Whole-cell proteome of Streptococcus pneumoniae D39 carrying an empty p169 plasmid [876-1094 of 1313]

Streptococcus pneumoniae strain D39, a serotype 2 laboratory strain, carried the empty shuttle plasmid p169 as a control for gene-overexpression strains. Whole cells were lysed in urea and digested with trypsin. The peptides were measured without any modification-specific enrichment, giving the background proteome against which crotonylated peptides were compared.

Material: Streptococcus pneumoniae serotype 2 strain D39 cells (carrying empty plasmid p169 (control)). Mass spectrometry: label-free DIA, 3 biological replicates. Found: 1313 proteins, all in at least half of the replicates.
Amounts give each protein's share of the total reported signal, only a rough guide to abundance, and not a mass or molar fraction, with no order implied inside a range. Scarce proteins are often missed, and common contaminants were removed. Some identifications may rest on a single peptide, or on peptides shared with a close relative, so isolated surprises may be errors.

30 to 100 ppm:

| gene name | accession | protein |
| --- | --- | --- |
| acoA | A0A0H2ZN82 | TPP-dependent acetoin dehydrogenase alpha-subunit |
| addA | Q04KF8 | ATP-dependent helicase/nuclease subunit A |
| aguA | Q04L01 | Putative agmatine deiminase |
| aroE | Q04JX1 | Shikimate dehydrogenase (NADP(+)) |
| aroK | A0A0H2ZQ07 | Shikimate kinase |
| atpF | Q04HT5 | ATP synthase subunit b |
| bglA-1 | A0A0H2ZM73 | 6-phospho-beta-glucosidase |
| birA | A0A0H2ZLU1 | Bifunctional ligase/repressor BirA |
| blpH | A0A0H2ZLP4 | Histidine kinase BlpH, putative |
| cca | A0A0H2ZQ02 | CCA-adding enzyme |
| cdd-1 | A0A0H2ZNY5 | Cytidine deaminase |
| cdsA | A0A0H2ZQ96 | Phosphatidate cytidylyltransferase |
| coaA | Q04L73 | Pantothenate kinase |
| coaE | A0A0H2ZR88 | Dephospho-CoA kinase |
| dnaB | A0A0H2ZNF7 | Replicative DNA helicase |
| dnaG | A0A0H2ZMA9 | DNA primase |
| dnaI | A0A0H2ZP53 | Primosomal protein DnaI |
| ecfA1 | Q04HV7 | Energy-coupling factor transporter ATP-binding protein EcfA1 |
| ecfT | A0A0H2ZPG6 | Energy-coupling factor transporter transmembrane protein EcfT |
| fer | A0A0H2ZNF8 | Ferredoxin |
| galR | A0A0H2ZLH0 | Galactose operon repressor |
| gldA | A0A0H2ZMZ2 | Glycerol dehydrogenase |
| glgB | Q04KG8 | 1,4-alpha-glucan branching enzyme GlgB |
| glgC | Q04KG7 | Glucose-1-phosphate adenylyltransferase |
| glpO | A0A0H2ZNU4 | Alpha-glycerophosphate oxidase |
| hemK | A0A0H2ZRD8 | Release factor glutamine methyltransferase |
| holB | A0A0H2ZM57 | DNA polymerase III, delta prime subunit |
| hrcA | Q04LY2 | Heat-inducible transcription repressor HrcA |
| ilvA | A0A0H2ZPH6 | L-threonine dehydratase |
| ilvN | A0A0H2ZMX9 | Acetolactate synthase, small subunit |
| ispA | A0A0H2ZMT5 | Geranyltranstransferase |
| lacC | Q04KC3 | Tagatose-6-phosphate kinase |
| lacE-2 | A0A0H2ZLK0 | PTS system, lactose-specific IIBC components |
| lacR1 | A0A0H2ZLV6 | Lactose phosphotransferase system repressor |
| licD1 | A0A0H2ZPP8 | Phosphotransferase LicD1 |
| livG | A0A0H2ZMY8 | Branched-chain amino acid ABC transporter, ATP-binding protein |
| lytC | A0A0H2ZNC0 | 1,4-beta-N-acetylmuramidase, putative |
| malA | A0A0H2ZNC1 | Maltodextrose utilization protein MalA |
| malC | A0A0H2ZMC6 | Maltodextrin ABC transporter, permease protein |
| mfd | A0A0H2ZNN6 | Transcription-repair-coupling factor |
| miaA | Q04LL6 | tRNA dimethylallyltransferase |
| mtnN | A0A0H2ZQH7 | 5'-methylthioadenosine/S-adenosylhomocysteine nucleosidase |
| mutM | A0A0H2ZNP5 | Formamidopyrimidine-DNA glycosylase |
| mvaK2 | A0A0H2ZR70 | Phosphomevalonate kinase |
| mvk | A0A0H2ZQX9 | Mevalonate kinase |
| nanE-2 | A0A0H2ZPZ3 | Putative N-acetylmannosamine-6-phosphate 2-epimerase |
| nrdG | A0A0H2ZPT0 | Anaerobic ribonucleoside-triphosphate reductase-activating protein |
| nspC | A0A0H2ZMC9 | Carboxynorspermidine decarboxylase |
| orf3 | O54519 | Uncharacterized protein SPD_2303 |
| pcsB | A0A0H2ZQ76 | Peptidoglycan hydrolase PcsB |
| pepX | Q04L26 | Xaa-Pro dipeptidyl-peptidase |
| phtE | A0A0H2ZNY2 | Pneumococcal histidine triad protein E |
| potA | Q04JW0 | Spermidine/putrescine import ATP-binding protein PotA |
| priA | A0A0H2ZQP3 | Primosomal protein N' |
| pstS | A0A0H2ZQM6 | Phosphate ABC transporter, phosphate-binding protein |
| pth | Q04N59 | Peptidyl-tRNA hydrolase |
| purE | A0A0H2ZMM8 | N5-carboxyaminoimidazole ribonucleotide mutase |
| queA | Q04JT4 | S-adenosylmethionine:tRNA ribosyltransferase-isomerase |
| radA | A0A0H2ZP87 | DNA repair protein RadA |
| recD2 | A0A0H2ZMS3 | ATP-dependent RecD-like DNA helicase |
| ribH | Q04MR3 | 6,7-dimethyl-8-ribityllumazine synthase |
| rlmH | Q04HU2 | Ribosomal RNA large subunit methyltransferase H |
| rnhB | Q04KF4 | Ribonuclease HII |
| rnmV | A0A0H2ZM69 | Ribonuclease M5 |
| rpoZ | Q04J38 | DNA-directed RNA polymerase subunit omega |
| rqcH | A0A0H2ZPC8 | Rqc2 homolog RqcH |
| rr06 | A0A0H2ZNF6 | Response regulator RR06 |
| scrR | A0A0H2ZNG0 | Sucrose operon repressor |
| secG | A0A0H2ZQX6 | Preprotein translocase, SecG subunit |
| smpB | Q04KV3 | SsrA-binding protein |
| SPD_0003 | A0A0H2ZNI8 | Uncharacterized protein |
| SPD_0008 | A0A0H2ZNW1 | Septum formation initiator, putative |
| SPD_0028 | A0A0H2ZPI4 | Phosphoglycerate mutase family protein |
| SPD_0076 | A0A0H2ZPD0 | Potassium uptake protein, Trk family protein |
| SPD_0082 | A0A0H2ZME3 | Sensor histidine kinase |
| SPD_0092 | A0A0H2ZMR2 | tRNA (5-methylaminomethyl-2-thiouridylate)-methyltransferase |
| SPD_0096 | A0A0H2ZN96 | Transcriptional regulator, PadR family protein |
| SPD_0112 | A0A0H2ZKX1 | HTH cro/C1-type domain-containing protein |
| SPD_0115 | A0A0H2ZQ33 | AprE-like beta-barrel domain-containing protein |
| SPD_0128 | A0A0H2ZNG9 | MutT/nudix family protein |
| SPD_0152 | A0A0H2ZLI6 | Peptidase, M20/M25/M40 family protein |
| SPD_0158 | A0A0H2ZQE7 | DNA-binding response regulator |
| SPD_0178 | A0A0H2ZPS1 | Transcriptional regulator Spx |
| SPD_0184 | A0A0H2ZMT9 | Lipoprotein, putative |
| SPD_0191 | A0A0H2ZPZ6 | Phosphoribulokinase/uridine kinase domain-containing protein |
| SPD_0220 | A0A0H2ZQA5 | UPF0237 protein SPD_0220 |
| SPD_0230 | A0A0H2ZPI6 | Transcriptional regulator, DeoR family protein |
| SPD_0231 | A0A0H2ZRV1 | Transcriptional activator |
| SPD_0240 | A0A0H2ZRB7 | Acetyltransferase, GNAT family protein |
| SPD_0247 | A0A0H2ZQ21 | Glycosyl hydrolase, family protein 1 |
| SPD_0267 | A0A0H2ZMJ6 | Xanthine/uracil permease family protein |
| SPD_0270 | A0A0H2ZQI4 | Folylpolyglutamate synthase |
| SPD_0286 | A0A0H2ZQC6 | Glutathione peroxidase |
| SPD_0344 | A0A0H2ZPA6 | DNA-binding response regulator |
| SPD_0351 | A0A0H2ZM15 | Sensor histidine kinase |
| SPD_0352 | A0A0H2ZRR6 | DNA-binding response regulator |
| SPD_0376 | A0A0H2ZNM8 | Uncharacterized protein |
| SPD_0423 | A0A0H2ZQ06 | ROK family protein |
| SPD_0431 | A0A0H2ZRK5 | DNA-directed RNA polymerase subunit delta |
| SPD_0434 | A0A0H2ZPL1 | ABC transporter, ATP-binding protein |
| SPD_0437 | A0A0H2ZPP6 | Riboflavin transporter |
| SPD_0444 | A0A0H2ZR12 | Endo-beta-N-acetylglucosaminidase, putative |
| SPD_0447 | A0A0H2ZRB1 | Transcriptional regulator, MerR family protein |
| SPD_0466 | A0A0H2ZND4 | BlpT protein, fusion |
| SPD_0488 | A0A0H2ZMR0 | Hemerythrin HHE cation binding domain subfamily protein |
| SPD_0493 | A0A0H2ZMI2 | Uncharacterized protein |
| SPD_0514 | A0A0H2ZMN8 | Acetyltransferase, GNAT family protein |
| SPD_0517 | A0A0H2ZP61 | PucR C-terminal helix-turn-helix domain-containing protein |
| SPD_0548 | A0A0H2ZM85 | HIT family protein |
| SPD_0555 | A0A0H2ZN14 | Membrane protein, putative |
| SPD_0568 | A0A0H2ZND0 | Uncharacterized protein |
| SPD_0574 | A0A0H2ZP70 | DNA-binding response regulator |
| SPD_0634 | A0A0H2ZPL4 | EfeO-type cupredoxin-like domain-containing protein |
| SPD_0635 | A0A0H2ZQ91 | Cation-transporting ATPase, E1-E2 family protein |
| SPD_0681 | A0A0H2ZPM1 | Uncharacterized protein |
| SPD_0683 | A0A0H2ZRF1 | Transcriptional coactivator p15 (PC4) C-terminal domain-containing protein |
| SPD_0697 | A0A0H2ZPJ3 | Acetyltransferase, GNAT family protein |
| SPD_0705 | A0A0H2ZQF3 | DnaQ family exonuclease/DinG family helicase, putative |
| SPD_0708 | A0A0H2ZM46 | Hydrolase, haloacid dehalogenase-like family protein |
| SPD_0735 | A0A0H2ZMN6 | Methyltransferase small domain, putative |
| SPD_0765 | A0A0H2ZQG7 | SUF system FeS assembly protein, NifU family protein |
| SPD_0768 | A0A0H2ZP63 | Membrane protein, putative |
| SPD_0784 | A0A0H2ZP49 | Type I restriction-modification system, R subunit, putative |
| SPD_0803 | A0A0H2ZR39 | Phage shock protein PspC N-terminal domain-containing protein |
| SPD_0804 | A0A0H2ZN40 | ABC transporter, ATP-binding protein |
| SPD_0805 | A0A0H2ZPF3 | Transporter, permease protein, putative |
| SPD_0818 | A0A0H2ZM26 | Transcriptional regulator, LysR family protein |
| SPD_0870 | A0A0H2ZQJ1 | Phosphoglycerate mutase family protein |
| SPD_0873 | A0A0H2ZPV5 | Glycosyl hydrolase family 25 |
| SPD_0887 | A0A0H2ZND5 | Amino acid permease family protein |
| SPD_0905 | A0A0H2ZMY2 | Acetyltransferase, GNAT family protein |
| SPD_0909 | A0A0H2ZL58 | Acetyltransferase, GNAT family protein |
| SPD_0918 | A0A0H2ZLQ5 | Iron-compound ABC transporter, ATP-binding protein |
| SPD_0921 | A0A0H2ZLP9 | Site-specific recombinase, resolvase family protein |
| SPD_0952 | A0A0H2ZRW0 | Cell division protein FtsW, putative |
| SPD_0955 | A0A0H2ZMA4 | Amino acid or sugar ABC transport systems, permease protein |
| SPD_0968 | A0A0H2ZNU3 | Acetyltransferase, GNAT family protein |
| SPD_0981 | A0A0H2ZMW8 | Adenylate cyclase, putative |
| SPD_0982 | A0A0H2ZN46 | Pyrophosphokinase family protein |
| SPD_1021 | A0A0H2ZRM2 | Voltage-gated chloride channel family protein |
| SPD_1027 | A0A0H2ZQ55 | Acetoin dehydrogenase, E1 component, beta subunit, putative |
| SPD_1029 | A0A0H2ZRK2 | MATE efflux family protein |
| SPD_1071 | A0A0H2ZQ71 | SIR2-like domain-containing protein |
| SPD_1080 | A0A0H2ZLY1 | Type II restriction endonuclease, putative |
| SPD_1093 | A0A0H2ZND1 | Transcriptional regulator, biotin repressor family protein |
| SPD_1094 | A0A0H2ZNR3 | Acetyltransferase, GNAT family protein |
| SPD_1143 | Q04K36 | UPF0122 protein SPD_1143 |
| SPD_1177 | A0A0H2ZQ53 | Drug efflux ABC transporter, ATP-binding/permease protein |
| SPD_1179 | A0A0H2ZMF7 | Protein kinase domain-containing protein |
| SPD_1214 | A0A0H2ZMF6 | ABC transporter, ATP-binding protein |
| SPD_1225 | A0A0H2ZML0 | HTH gntR-type domain-containing protein |
| SPD_1234 | A0A0H2ZMH9 | Inositol monophosphatase family protein |
| SPD_1279 | A0A0H2ZLB1 | GDSL-like lipase/acylhydrolase, putative |
| SPD_1294 | A0A0H2ZPR7 | BS_ykrK family protein |
| SPD_1329 | A0A0H2ZP26 | Amino acid ABC transporter, ATP-binding protein |
| SPD_1330 | A0A0H2ZNY7 | Amino acid ABC transporter, permease protein |
| SPD_1351 | A0A0H2ZPR1 | Snf2 family protein |
| SPD_1353 | A0A0H2ZM83 | Cys/Met metabolism PLP-dependent enzyme, putative |
| SPD_1355 | A0A0H2ZPI3 | ABC transporter domain-containing protein |
| SPD_1362 | A0A0H2ZMF1 | UDP-N-acetylmuramoylalanyl-D-glutamate--2, 6-diaminopimelate ligase |
| SPD_1376 | A0A0H2ZM64 | G5 domain family protein |
| SPD_1378 | Q04JK0 | UPF0246 protein SPD_1378 |
| SPD_1395 | A0A0H2ZPW9 | Putative gluconeogenesis factor |
| SPD_1405 | A0A0H2ZNT4 | DnaB/C C-terminal domain-containing protein |
| SPD_1425 | A0A0H2ZN33 | Transporter, major facilitator family protein |
| SPD_1434 | A0A0H2ZRG7 | GTP cyclohydrolase 1 type 2 homolog |
| SPD_1438 | A0A0H2ZNF0 | Cadmium resistance transporter, putative |
| SPD_1447 | A0A0H2ZPN5 | Lipase |
| SPD_1448 | A0A0H2ZNG7 | Rrf2 family protein |
| SPD_1459 | A0A0H2ZMA8 | Metallo-beta-lactamase superfamily protein |
| SPD_1488 | A0A0H2ZMQ1 | ROK family protein |
| SPD_1527 | A0A0H2ZQT3 | Membrane protein, putative |
| SPD_1541 | A0A0H2ZNC7 | Membrane protein, putative |
| SPD_1562 | A0A0H2ZQM9 | Small conductance mechanosensitive ion channel (MscS) family protein |
| SPD_1572 | A0A0H2ZLS7 | Ribosomal RNA small subunit methyltransferase E |
| SPD_1605 | A0A0H2ZPF9 | Sugar-binding transcriptional regulator, LacI family protein |
| SPD_1620 | A0A0H2ZRD5 | Glycosyl transferase, putative |
| SPD_1624 | A0A0H2ZLD0 | DUF3290 domain-containing protein |
| SPD_1631 | A0A0H2ZQ73 | Dam-replacing family protein |
| SPD_1645 | A0A0H2ZNU8 | Transcriptional regulator, MarR family protein |
| SPD_1657 | Q04IT1 | Tyrosine recombinase XerD-like |
| SPD_1658 | A0A0H2ZN00 | CBS domain protein |
| SPD_1662 | Q04IS6 | UPF0154 protein SPD_1662 |
| SPD_1672 | A0A0H2ZQ42 | Membrane protein, putative |
| SPD_1762 | A0A0H2ZNQ9 | DNA-entry nuclease |
| SPD_1767 | A0A0H2ZQ24 | Type II DNA modification methyltransferase, putative |
| SPD_1772 | A0A0H2ZMY3 | Acylphosphatase, putative |
| SPD_1786 | A0A0H2ZNR1 | Transcriptional regulator PlcR, putative |
| SPD_1796 | A0A0H2ZNF4 | L-asparaginase, putative |
| SPD_1798 | A0A0H2ZNM2 | DNA-binding response regulator |
| SPD_1827 | A0A0H2ZQX7 | Membrane protein, putative |
| SPD_1831 | A0A0H2ZN34 | Permease IIC component |
| SPD_1869 | A0A0H2ZM61 | Membrane protein, putative |
| SPD_1878 | A0A0H2ZLM8 | glutamate--cysteine ligase |
| SPD_1899 | A0A0H2ZPK6 | Glutamine amidotransferase, class 1 |
| SPD_1900 | A0A0H2ZMU4 | ABC transporter, ATP-binding/permease protein |
| SPD_1908 | A0A0H2ZNY1 | Response regulator |
| SPD_1957 | A0A0H2ZL49 | Transketolase, C-terminal subunit |
| SPD_1960 | A0A0H2ZP18 | PTS system, IIB component, putative |
| SPD_1971 | A0A0H2ZNP7 | Glycosyl hydrolase-related protein |
| SPD_1972 | A0A0H2ZRC8 | Twin-arginine translocation pathway signal |
| SPD_1978 | A0A0H2ZNX2 | Membrane protein, putative |
| SPD_1996 | A0A0H2ZQ81 | Fucose operon repressor, putative |
| SPD_2018 | A0A0H2ZNY3 | Isoprenylcysteine carboxyl methyltransferase (ICMT) family protein |
| SPD_2051 | A0A0H2ZP91 | Peptidase, M16 family protein |
| SPD_2069 | A0A0H2ZM78 | SpoJ protein |
| sun | A0A0H2ZQW9 | Ribosomal RNA small subunit methyltransferase B |
| tdk | A0A0H2ZNP9 | Thymidine kinase |
| thiM1 | Q04LH9 | Hydroxyethylthiazole kinase 1 |
| trpA | Q04IZ0 | Tryptophan synthase alpha chain |
| trpC | Q04IY7 | Indole-3-glycerol phosphate synthase |
| trpF | Q04IY8 | N-(5'-phosphoribosyl)anthranilate isomerase |
| truA | Q04JF7 | tRNA pseudouridine synthase A |
| uppP | Q04M23 | Undecaprenyl-diphosphatase |
| uraA | A0A0H2ZMV8 | Uracil-xanthine permease |
| vex3 | A0A0H2ZLM9 | ABC transporter, transmembrane protein Vexp3 |
| walJ | A0A0H2ZQT7 | Exodeoxyribonuclease WalJ |
| xseA | Q04KB0 | Exodeoxyribonuclease 7 large subunit |
| ylmG | A0A0H2ZQH9 | YlmG protein |